# Cactin – Splicing factor Cactin in Rattus norvegicus

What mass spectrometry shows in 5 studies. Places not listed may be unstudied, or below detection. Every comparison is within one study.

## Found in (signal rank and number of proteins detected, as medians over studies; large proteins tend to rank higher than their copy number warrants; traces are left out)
- R28 cells	#2200 of 4200 (1 study)
- frontal cortex	#4000 of 6700 (1 study)
- INS-1E cells	#5600 of 10000 (1 study)
- heart primordium	#4800 of 7200 (1 study)
- heart	#4600 of 6700 (1 study)

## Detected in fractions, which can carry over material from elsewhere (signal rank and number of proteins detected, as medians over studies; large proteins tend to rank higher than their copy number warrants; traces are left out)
- INS-1E cells, nucleus	#1300 of 9300 (1 study)

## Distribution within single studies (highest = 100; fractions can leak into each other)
- fractions of INS-1E cells: nucleus 100, whole 6, membranes 4

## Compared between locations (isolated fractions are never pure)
- membrane fraction vs total lysate — Rattus norvegicus INS-1E cells — 2.1x lower (n=3)
- nucleus vs total lysate — Rattus norvegicus INS-1E cells — 15x higher (n=3)